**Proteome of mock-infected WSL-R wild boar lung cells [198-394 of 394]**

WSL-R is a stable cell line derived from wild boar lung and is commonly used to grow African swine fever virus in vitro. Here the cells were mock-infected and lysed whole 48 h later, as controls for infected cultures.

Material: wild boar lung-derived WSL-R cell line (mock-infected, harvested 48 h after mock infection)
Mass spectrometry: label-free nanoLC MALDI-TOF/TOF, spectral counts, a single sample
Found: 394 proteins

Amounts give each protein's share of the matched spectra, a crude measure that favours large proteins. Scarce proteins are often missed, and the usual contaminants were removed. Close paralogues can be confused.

| rank | gene or accession | protein | amount (ppm) |
| --- | --- | --- | --- |
| 198 | ENSSSCP00000022554 | ENSSSCG00000029034 cytochrome c oxidase subunit 4 isoform 1 mitochondrial - NCBI gene 100624067 | 1500 |
| 199 | ENSSSCP00000013057 | ENSSSCG00000012270 ubiquitin like modifier activating enzyme 1 - NCBI gene 100525439 | 1500 |
| 200 | ENSSSCP00000008941 | ENSSSCG00000008377 chaperonin containing TCP1 subunit 4 - NCBI gene 100521551 | 1500 |
| 201 | ENSSSCP00000020154 | ENSSSCG00000021084 S100 calcium binding protein A6 - NCBI gene 733608 | 1500 |
| 202 | ENSSSCP00000037051 | ENSSSCG00000033672 histone cluster 1 H1 family member e - HGNC:4718 | 1500 |
| 203 | ENSSSCP00000040384 | ENSSSCG00000040642 LIM and SH3 protein 1 - NCBI gene 110256017 | 1500 |
| 204 | ENSSSCP00000004079 | ENSSSCG00000003771 far upstream element binding protein 1 - NCBI gene 100525995 | 1500 |
| 205 | ENSSSCP00000002831 | ENSSSCG00000002623 glutathione S-transferase A1-like - NCBI gene 100526118 | 1500 |
| 206 | DDX39B | Spliceosome RNA helicase DDX39B | 1500 |
| 207 | ENSSSCP00000006989 | ENSSSCG00000006556 tropomyosin 3 - NCBI gene 414388 | 1500 |
| 208 | LDHB | L-lactate dehydrogenase B chain | 1500 |
| 209 | ENSSSCP00000006472 | ENSSSCG00000006062 tyrosine 3-monooxygenase/tryptophan 5-monooxygenase activation protein zeta - NCBI gene 780440 | 1500 |
| 210 | ENSSSCP00000018460 | ENSSSCG00000017421 ATP citrate lyase - NCBI gene 100125957 | 1500 |
| 211 | ENSSSCP00000014877 | ENSSSCG00000013992 ADP ribosylation factor 1 - NCBI gene 100301914 | 1500 |
| 212 | ENSSSCP00000042515.SP | ENSSSCG00000034072 of 2 Hsap:heat shock protein 90 beta family member 1 - HGNC:12028 | 1500 |
| 213 | GSTO1 | Glutathione S-transferase omega-1 | 1500 |
| 214 | ENSSSCP00000010556 | ENSSSCG00000009889 aldehyde dehydrogenase 2 family member - NCBI gene 733685 | 1500 |
| 215 | ENSSSCP00000006493 | ENSSSCG00000006081 ribosomal protein L30 - NCBI gene 100156811 | 1500 |
| 216 | ENSSSCP00000001143 | ENSSSCG00000001073 thiopurine S-methyltransferase - NCBI gene 100157630 | 1500 |
| 217 | ENSSSCP00000018942 | ENSSSCG00000017882 MYB binding protein 1a - NCBI gene 100520635 | 1200 |
| 218 | ENSSSCP00000017566 | ENSSSCG00000016581 calumenin - NCBI gene 397301 | 1200 |
| 219 | ENSSSCP00000017178 | ENSSSCG00000016216 tubulin alpha 4a - NCBI gene 100151951 | 1200 |
| 220 | FH | Fumarate hydratase, mitochondrial | 1200 |
| 221 | SDHA | Succinate dehydrogenase [ubiquinone] flavoprotein subunit, mitochondrial | 1200 |
| 222 | ENSSSCP00000025941 | ENSSSCG00000021220 creatine kinase B - NCBI gene 100627332 | 1200 |
| 223 | ENSSSCP00000039171 | ENSSSCG00000040608 aldo-keto reductase family 1 member B - NCBI gene 396816 | 1200 |
| 224 | ENSSSCP00000010155 | ENSSSCG00000009509 importin 5 - NCBI gene 100152933 | 1200 |
| 225 | ENSSSCP00000058906 | ENSSSCG00000039348 histone H1.0 - NCBI gene 100510904 | 1200 |
| 226 | ENSSSCP00000035428 | ENSSSCG00000037920 tripartite motif containing 28 - NCBI gene 110261332 | 1200 |
| 227 | TES | Testin | 1200 |
| 228 | ENSSSCP00000017650 | ENSSSCG00000016661 septin 7 - NCBI gene 100523875 | 1200 |
| 229 | ENSSSCP00000057372 | ENSSSCG00000020706 carbonyl reductase | 1200 |
| 230 | ENSSSCP00000007652 | ENSSSCG00000007187 NSFL1 cofactor - NCBI gene 100513186 | 1200 |
| 231 | ENSSSCP00000044039 | ENSSSCG00000033019 ribosomal protein L12 - NCBI gene 414416 | 1200 |
| 232 | ENSSSCP00000045626 | ENSSSCG00000006954 eukaryotic translation elongation factor 1 delta - NCBI gene 100737048 | 1200 |
| 233 | ENSSSCP00000006058 | ENSSSCG00000005654 spectrin alpha non-erythrocytic 1 - NCBI gene 100049693 | 1200 |
| 234 | ENSSSCP00000038433 | ENSSSCG00000031733 A-kinase anchoring protein 12 - NCBI gene 100152595 | 1200 |
| 235 | ENSSSCP00000035575 | ENSSSCG00000040184 LIM domain 7 - NCBI gene 100523918 | 1200 |
| 236 | ENSSSCP00000013423 | ENSSSCG00000012625 progesterone receptor membrane component 1 - NCBI gene 396946 | 1200 |
| 237 | ENSSSCP00000035175 | ENSSSCG00000035048 complement C1q binding protein - NCBI gene 110256103 | 1200 |
| 238 | ENSSSCP00000043380 | ENSSSCG00000004049 acetyl-CoA acetyltransferase 2 - NCBI gene 100152303 | 1200 |
| 239 | ENSSSCP00000032171 | ENSSSCG00000035080 ribosomal protein L23a - NCBI gene 100514795 | 1200 |
| 240 | ENSSSCP00000014605 | ENSSSCG00000013736 peroxiredoxin 2 - NCBI gene 100512521 | 1200 |
| 241 | ENSSSCP00000012378 | ENSSSCG00000011615 RAB7A member RAS oncogene family - NCBI gene 100622795 | 1200 |
| 242 | ENSSSCP00000024485 | ENSSSCG00000038947 heterogeneous nuclear ribonucleoprotein C (C1/C2) - NCBI gene 100626496 | 1200 |
| 243 | ENSSSCP00000053326 | ENSSSCG00000040738 dynein cytoplasmic 1 heavy chain 1 - NCBI gene 100037291 | 1200 |
| 244 | ENSSSCP00000008796 | ENSSSCG00000008239 capping actin protein gelsolin like - NCBI gene 100519653 | 1200 |
| 245 | ENSSSCP00000007807 | ENSSSCG00000028227 ribophorin II - NCBI gene 100154432 | 1200 |
| 246 | ENSSSCP00000008332 | ENSSSCG00000007803 Tu translation elongation factor mitochondrial - NCBI gene 100516488 | 1200 |
| 247 | ENSSSCP00000004085 | ENSSSCG00000003776 acyl-CoA dehydrogenase medium chain - NCBI gene 397104 | 1200 |
| 248 | ENSSSCP00000007864 | ENSSSCG00000007381 tyrosine 3-monooxygenase/tryptophan 5-monooxygenase activation protein beta - NCBI gene 100153160 | 1200 |
| 249 | ENSSSCP00000010484 | ENSSSCG00000009821 actin related protein 2/3 complex subunit 3 - NCBI gene 100154518 | 1200 |
| 250 | ENSSSCP00000011017 | ENSSSCG00000010331 annexin A11 - NCBI gene 100156481 | 1200 |
| 251 | RPS12 | Small ribosomal subunit protein eS12 | 1200 |
| 252 | ENSSSCP00000014907 | ENSSSCG00000014020 calnexin - NCBI gene 100519184 | 1200 |
| 253 | ENSSSCP00000001659 | ENSSSCG00000001528 ribosomal protein S10 - NCBI gene 100155444 | 1200 |
| 254 | ENSSSCP00000005322 | ENSSSCG00000004945 ribosomal protein L4 - NCBI gene 100038029 | 1200 |
| 255 | ENSSSCP00000014909 | ENSSSCG00000014022 heterogeneous nuclear ribonucleoprotein H1 - NCBI gene 100519535 | 1200 |
| 256 | ENSSSCP00000009623 | ENSSSCG00000009019 ribosomal protein S3A - NCBI gene 414390 | 1200 |
| 257 | ENSSSCP00000024395 | ENSSSCG00000023666 cathepsin B - NCBI gene 100037961 | 1200 |
| 258 | ENSSSCP00000026953 | ENSSSCG00000037030 ribosomal protein L15 - NCBI gene 100620094 | 1200 |
| 259 | ENSSSCP00000026257 | ENSSSCG00000027946 major vault protein - NCBI gene 100622738 | 1200 |
| 260 | ENSSSCP00000002505 | ENSSSCG00000002307 ERH mRNA splicing and mitosis factor - NCBI gene 100152505 | 1200 |
| 261 | ENSSSCP00000019602 | ENSSSCG00000025928 ribosomal protein L18 - NCBI gene 100738912 | 1200 |
| 262 | ENSSSCP00000018680 | ENSSSCG00000017626 serine and arginine rich splicing factor 1 - NCBI gene 654327 | 1200 |
| 263 | ENSSSCP00000015218 | ENSSSCG00000014307 H2A histone family member Y - NCBI gene 100512769 | 1200 |
| 264 | ENSSSCP00000014130 | ENSSSCG00000013297 CD44 molecule (Indian blood group) - NCBI gene 100525150 | 1200 |
| 265 | ENSSSCP00000011381 | ENSSSCG00000010682 peroxiredoxin 3 - NCBI gene 100154143 | 1200 |
| 266 | ENSSSCP00000005711 | ENSSSCG00000005317 talin 1 - NCBI gene 100157220 | 1200 |
| 267 | ENSSSCP00000008922 | ENSSSCG00000008359 RAB1A member RAS oncogene family - NCBI gene 595116 | 1200 |
| 268 | ENSSSCP00000009549 | ENSSSCG00000008948 albumin - NCBI gene 396960 | 1200 |
| 269 | ENSSSCP00000009051 | ENSSSCG00000008484 serine and arginine rich splicing factor 7 - NCBI gene 100518189 | 1200 |
| 270 | ENSSSCP00000007012 | ENSSSCG00000006578 S100 calcium binding protein A4 - NCBI gene 100156358 | 1200 |
| 271 | ENSSSCP00000007487 | ENSSSCG00000007026 voltage dependent anion channel 3 - NCBI gene 397651 | 1200 |
| 272 | ENSSSCP00000056234 | ENSSSCG00000038713 cysteine rich protein 2 - NCBI gene 106508709 | 880 |
| 273 | RPL32 | Large ribosomal subunit protein eL32 | 880 |
| 274 | RPS18 | Small ribosomal subunit protein uS13 | 880 |
| 275 | ENSSSCP00000033130 | ENSSSCG00000006079 reactive intermediate imine deaminase A homolog - NCBI gene 100158002 | 880 |
| 276 | ENSSSCP00000034295 | ENSSSCG00000031769 cortactin - NCBI gene 100737993 | 880 |
| 277 | ENSSSCP00000007723 | ENSSSCG00000007253 microtubule associated protein RP/EB family member 1 - NCBI gene 733687 | 880 |
| 278 | ENSSSCP00000036064 | ENSSSCG00000011501 succinate-CoA ligase GDP-forming beta subunit - NCBI gene 397026 | 880 |
| 279 | ENSSSCP00000011535 | ENSSSCG00000010821 glutamyl-prolyl-tRNA synthetase - NCBI gene 449526 | 880 |
| 280 | ENSSSCP00000013038 | ENSSSCG00000012252 DEAD-box helicase 3 X-linked - NCBI gene 100515940 | 880 |
| 281 | ENSSSCP00000013824 | ENSSSCG00000012999 calpain 1 - NCBI gene 397027 | 880 |
| 282 | ENSSSCP00000042979 | ENSSSCG00000023761 heterogeneous nuclear ribonucleoprotein R - NCBI gene 100620404 | 880 |
| 283 | ENSSSCP00000018562 | ENSSSCG00000017514 karyopherin subunit beta 1 - NCBI gene 100518449 | 880 |
| 284 | ENSSSCP00000026357 | ENSSSCG00000021067 biliverdin reductase B - NCBI gene 100625219 | 880 |
| 285 | ENSSSCP00000051116 | ENSSSCG00000039390 eukaryotic translation initiation factor 3 subunit B - HGNC:3280 | 880 |
| 286 | ENSSSCP00000057921 | ENSSSCG00000032467 RAB5C member RAS oncogene family - NCBI gene 100523862 | 880 |
| 287 | ENSSSCP00000032808 | ENSSSCG00000036013 trypsinogen - NCBI gene 100302368 | 880 |
| 288 | ENSSSCP00000024145 | ENSSSCG00000033697 ribosomal protein S2 - NCBI gene 100624157 | 880 |
| 289 | EIF4A3 | Eukaryotic initiation factor 4A-III | 880 |
| 290 | ENSSSCP00000001103 | ENSSSCG00000034986 of 1 Hsap:histone cluster 1 H3 family member e - HGNC:4769 | 880 |
| 291 | ENSSSCP00000037259 | ENSSSCG00000040706 drebrin 1 - NCBI gene 100621245 | 880 |
| 292 | ENSSSCP00000037760 | ENSSSCG00000009192 PDZ and LIM domain 5 - NCBI gene 100515041 | 880 |
| 293 | ENSSSCP00000043863 | ENSSSCG00000040879 CCHC-type zinc finger nucleic acid binding protein - NCBI gene 100312965 | 880 |
| 294 | ENSSSCP00000006644 | ENSSSCG00000006232 RAB2A member RAS oncogene family - NCBI gene 100151822 | 880 |
| 295 | ENSSSCP00000044103 | ENSSSCG00000033653 U2 small nuclear RNA auxiliary factor 1 - NCBI gene 110256499 | 880 |
| 296 | ENSSSCP00000051179 | ENSSSCG00000035090 Rac family small GTPase 1 - NCBI gene 100627149 | 880 |
| 297 | RPL31 | Large ribosomal subunit protein eL31 | 880 |
| 298 | ENSSSCP00000002653 | ENSSSCG00000002452 legumain - NCBI gene 100154477 | 880 |
| 299 | ENSSSCP00000008563 | ENSSSCG00000008019 Jupiter microtubule associated homolog 2 - NCBI gene 474165 | 880 |
| 300 | SFXN1 | Sideroflexin-1 | 880 |
| 301 | ENSSSCP00000007548 | ENSSSCG00000007085 destrin actin depolymerizing factor - NCBI gene 445516 | 880 |
| 302 | ENSSSCP00000003461 | ENSSSCG00000003189 protein arginine methyltransferase 1 - NCBI gene 100286877 | 880 |
| 303 | ENSSSCP00000002333 | ENSSSCG00000002135 purine nucleoside phosphorylase - NCBI gene 100157138 | 880 |
| 304 | ENSSSCP00000000848 | ENSSSCG00000000798 twinfilin actin binding protein 1 - NCBI gene 100523377 | 880 |
| 305 | ENSSSCP00000005709 | ENSSSCG00000005316 tropomyosin 2 - NCBI gene 396693 | 880 |
| 306 | ENSSSCP00000010729 | ENSSSCG00000010056 gamma-glutamyltransferase 1 - NCBI gene 397095 | 880 |
| 307 | ENSSSCP00000019528 | ENSSSCG00000025108 glucose-6-phosphate dehydrogenase - NCBI gene 100622986 | 880 |
| 308 | ENSSSCP00000014135 | ENSSSCG00000013302 catalase - NCBI gene 397568 | 880 |
| 309 | EIF1B | Eukaryotic translation initiation factor 1b | 880 |
| 310 | ENSSSCP00000005241 | ENSSSCG00000004870 carnosine dipeptidase 2 - NCBI gene 100158127 | 880 |
| 311 | ENSSSCP00000014004 | ENSSSCG00000013174 catenin delta 1 - NCBI gene 100519699 | 880 |
| 312 | ENSSSCP00000016491 | ENSSSCG00000015555 laminin subunit gamma 1 - NCBI gene 100514785 | 880 |
| 313 | ENSSSCP00000038653 | ENSSSCG00000035690 splicing factor proline and glutamine rich - NCBI gene 110261143 | 880 |
| 314 | ENSSSCP00000017031 | ENSSSCG00000016075 splicing factor 3b subunit 1 - NCBI gene 100157887 | 880 |
| 315 | ENSSSCP00000008374 | ENSSSCG00000007845 cytochrome b-c1 complex subunit 2 mitochondrial - NCBI gene 100524613 | 880 |
| 316 | ENSSSCP00000044965 | ENSSSCG00000034151 arginyl aminopeptidase - NCBI gene 100524577 | 880 |
| 317 | ENSSSCP00000017159 | ENSSSCG00000016196 villin 1 - NCBI gene 100156373 | 880 |
| 318 | ENSSSCP00000021331 | ENSSSCG00000026239 VPS35 retromer complex component - NCBI gene 100623578 | 880 |
| 319 | ENSSSCP00000018257 | ENSSSCG00000017232 SLC9A3 regulator 1 - NCBI gene 100233201 | 880 |
| 320 | ENSSSCP00000012310 | ENSSSCG00000011552 actin related protein 2/3 complex subunit 4 - NCBI gene 100155875 | 880 |
| 321 | ENSSSCP00000025811 | ENSSSCG00000006474 nestin - NCBI gene 100153933 | 880 |
| 322 | TALDO1 | Transaldolase | 880 |
| 323 | ENSSSCP00000014220 | ENSSSCG00000013381 ribosomal protein S13 - NCBI gene 100513520 | 880 |
| 324 | ENSSSCP00000026696 | ENSSSCG00000023091 peroxisomal biogenesis factor 19 - NCBI gene 100154884 | 880 |
| 325 | ENSSSCP00000012116 | ENSSSCG00000011363 protein kinase cAMP-dependent type II regulatory subunit alpha - NCBI gene 397493 | 880 |
| 326 | ENSSSCP00000021676 | ENSSSCG00000026761 chaperonin containing TCP1 subunit 8 - NCBI gene 100623886 | 880 |
| 327 | ENSSSCP00000012018 | ENSSSCG00000011272 ribosomal protein L14 - NCBI gene 100037994 | 880 |
| 328 | ATP2A2 | Sarcoplasmic/endoplasmic reticulum calcium ATPase 2 | 880 |
| 329 | ENSSSCP00000004891 | ENSSSCG00000004537 thioredoxin like 1 - NCBI gene 100512385 | 880 |
| 330 | ENSSSCP00000003941 | ENSSSCG00000029954 thyroid hormone receptor associated protein 3 - NCBI gene 100627402 | 880 |
| 331 | ENSSSCP00000000954 | ENSSSCG00000000891 leukotriene A4 hydrolase - NCBI gene 100154219 | 880 |
| 332 | ENSSSCP00000008214 | ENSSSCG00000007692 tyrosine 3-monooxygenase/tryptophan 5-monooxygenase activation protein gamma - NCBI gene 100523057 | 880 |
| 333 | MIF | Macrophage migration inhibitory factor | 880 |
| 334 | ENSSSCP00000050879 | ENSSSCG00000005453 thioredoxin - NCBI gene 397581 | 880 |
| 335 | ENSSSCP00000004324 | ENSSSCG00000004002 ribosomal protein S5 - NCBI gene 100517165 | 880 |
| 336 | ENSSSCP00000012628 | ENSSSCG00000040273 ribosomal protein L35a - NCBI gene 100514796 | 880 |
| 337 | ENSSSCP00000049861 | ENSSSCG00000032213 diazepam binding inhibitor acyl-CoA binding protein - NCBI gene 397212 | 880 |
| 338 | ENSSSCP00000045312 | ENSSSCG00000005514 RAB14 member RAS oncogene family - NCBI gene 595112 | 880 |
| 339 | ENSSSCP00000040850 | ENSSSCG00000038086 enoyl-CoA hydratase short chain 1 - NCBI gene 100156927 | 880 |
| 340 | ENSSSCP00000021460 | ENSSSCG00000030225 transformer 2 beta homolog - NCBI gene 768108 | 880 |
| 341 | ENSSSCP00000007285 | ENSSSCG00000006830 proteasome subunit alpha 5 - NCBI gene 497063 | 880 |
| 342 | ENSSSCP00000002974 | ENSSSCG00000033944 cytochrome b5 type B (outer mitochondrial membrane) - NCBI gene 100286856 | 880 |
| 343 | ENSSSCP00000006060 | ENSSSCG00000005656 SET nuclear proto-oncogene - NCBI gene 100514028 | 880 |
| 344 | ENSSSCP00000006482 | ENSSSCG00000006070 COX6C protein - NCBI gene 100037989 | 880 |
| 345 | RPL23 | Large ribosomal subunit protein uL14 | 880 |
| 346 | ENSSSCP00000029637 | ENSSSCG00000012327 hydroxysteroid 17-beta dehydrogenase 10 - NCBI gene 100524293 | 880 |
| 347 | ENSSSCP00000027504 | ENSSSCG00000022005 sideroflexin 3 - NCBI gene 100154194 | 880 |
| 348 | ENSSSCP00000027325 | ENSSSCG00000035007 ribosomal protein L17 - NCBI gene 100625001 | 880 |
| 349 | ENSSSCP00000008617 | ENSSSCG00000008068 isoleucyl-tRNA synthetase - NCBI gene 100624746 | 880 |
| 350 | ENSSSCP00000025904 | ENSSSCG00000025192 ribosomal protein L9 - NCBI gene 100627537 | 880 |
| 351 | ENSSSCP00000022446 | ENSSSCG00000028431 hydroxysteroid 17-beta dehydrogenase 4 - NCBI gene 397574 | 880 |
| 352 | CYCS | Cytochrome c | 880 |
| 353 | ENSSSCP00000009573 | ENSSSCG00000008971 USO1 vesicle transport factor - NCBI gene 100511575 | 880 |
| 354 | ENSSSCP00000010579 | ENSSSCG00000009914 malectin - NCBI gene 100156249 | 880 |
| 355 | ENSSSCP00000016365 | ENSSSCG00000015434 synaptophysin like 1 - NCBI gene 100518030 | 880 |
| 356 | ENSSSCP00000016354 | ENSSSCG00000015424 proteasome 26S subunit ATPase 2 - NCBI gene 100514865 | 880 |
| 357 | ENSSSCP00000010925 | ENSSSCG00000010247 DExD-box helicase 21 - NCBI gene 100153111 | 880 |
| 358 | ENSSSCP00000013872 | ENSSSCG00000013045 OTU deubiquitinase ubiquitin aldehyde binding 1 - NCBI gene 100302092 | 880 |
| 359 | ENSSSCP00000013652 | ENSSSCG00000012842 ribosomal protein lateral stalk subunit P2 - NCBI gene 100513643 | 880 |
| 360 | ENSSSCP00000020607 | ENSSSCG00000028019 leucine rich repeat containing 59 - NCBI gene 100514317 | 880 |
| 361 | ENSSSCP00000019193 | ENSSSCG00000025966 eukaryotic translation initiation factor 4H - NCBI gene 100627717 | 880 |
| 362 | ENSSSCP00000016790 | ENSSSCG00000015844 glutathione-disulfide reductase - NCBI gene 396625 | 880 |
| 363 | ENSSSCP00000033455.SP | ENSSSCG00000038156 transmembrane p24 trafficking protein 7 - NCBI gene 100522183 | 880 |
| 364 | ENSSSCP00000028263 | ENSSSCG00000012784 signal sequence receptor subunit 4 - NCBI gene 100523300 | 880 |
| 365 | ENSSSCP00000032195.SP | ENSSSCG00000035684 transmembrane p24 trafficking protein 10 - NCBI gene 100158015 | 880 |
| 366 | ENSSSCP00000037103 | ENSSSCG00000035768 ribosomal protein S15a - NCBI gene 100626041 | 880 |
| 367 | ENSSSCP00000055487 | ENSSSCG00000031370 ribosomal protein S14 - NCBI gene 110259542 | 880 |
| 368 | ENSSSCP00000041519 | ENSSSCG00000036505 G protein subunit gamma 12 - NCBI gene 100270820 | 880 |
| 369 | ENSSSCP00000015028 | ENSSSCG00000014133 ribosomal protein S23 - NCBI gene 396638 | 880 |
| 370 | ENSSSCP00000003820 | ENSSSCG00000003520 cell division cycle 42 - NCBI gene 780428 | 880 |
| 371 | ENSSSCP00000009863 | ENSSSCG00000009249 heterogeneous nuclear ribonucleoprotein D - NCBI gene 100512244 | 880 |
| 372 | ATP1B1 | Sodium/potassium-transporting ATPase subunit beta-1 | 880 |
| 373 | ENSSSCP00000005172 | ENSSSCG00000004803 actin alpha cardiac muscle 1 - NCBI gene 100152267 | 880 |
| 374 | ENSSSCP00000000433 | ENSSSCG00000000406 prostaglandin E synthase 3 - NCBI gene 100155956 | 880 |
| 375 | ENSSSCP00000032857 | ENSSSCG00000033655 tubulin beta-2A chain - NCBI gene 100624785 | 880 |
| 376 | ENSSSCP00000000393 | ENSSSCG00000000374 ribosomal protein S26 - NCBI gene 100037997 | 880 |
| 377 | ENSSSCP00000000971 | ENSSSCG00000000908 descr. not available | 880 |
| 378 | ENSSSCP00000032551 | ENSSSCG00000013522 scaffold attachment factor B - NCBI gene 100620815 | 880 |
| 379 | ENSSSCP00000015499 | ENSSSCG00000014569 ribosomal protein L27a - NCBI gene 100517228 | 880 |
| 380 | ENSSSCP00000001575 | ENSSSCG00000001457 SLA-DQ beta1 domain - NCBI gene 100037921 | 880 |
| 381 | ENSSSCP00000025642 | ENSSSCG00000021620 stress induced phosphoprotein 1 - NCBI gene 100623923 | 880 |
| 382 | ENSSSCP00000024703 | ENSSSCG00000028423 RB binding protein 4 chromatin remodeling factor - NCBI gene 100620677 | 880 |
| 383 | ENSSSCP00000019116 | ENSSSCG00000018041 aldehyde dehydrogenase 3 family member A2 - NCBI gene 100525303 | 880 |
| 384 | ENSSSCP00000003296 | ENSSSCG00000003042 ribosomal protein S19 - NCBI gene 100518254 | 880 |
| 385 | ENSSSCP00000011469 | ENSSSCG00000010759 glutaredoxin 3 - NCBI gene 100511783 | 880 |
| 386 | ENSSSCP00000009135 | ENSSSCG00000008569 hydroxyacyl-CoA dehydrogenase trifunctional multienzyme complex subunit beta - NCBI gene 397017 | 880 |
| 387 | ENSSSCP00000006893 | ENSSSCG00000006468 heparin binding growth factor - NCBI gene 100153512 | 880 |
| 388 | ENSSSCP00000006914 | ENSSSCG00000006487 chaperonin containing TCP1 subunit 3 - NCBI gene 100154317 | 880 |
| 389 | ENSSSCP00000012956 | ENSSSCG00000012171 peroxiredoxin 4 - NCBI gene 100152260 | 880 |
| 390 | ENSSSCP00000007842 | ENSSSCG00000007362 serine and arginine rich splicing factor 6 - NCBI gene 768102 | 880 |
| 391 | ENSSSCP00000014443 | ENSSSCG00000013592 ELAV like RNA binding protein 1 - NCBI gene 100337681 | 880 |
| 392 | ENSSSCP00000026815 | ENSSSCG00000021355 superoxide dismutase 1 - NCBI gene 397036 | 880 |
| 393 | ENSSSCP00000014769 | ENSSSCG00000013889 ribosomal protein L18a - NCBI gene 100520891 | 880 |
| 394 | ENSSSCP00000010570 | ENSSSCG00000009904 dynein light chain LC8-type 1 - NCBI gene 100157773 | 880 |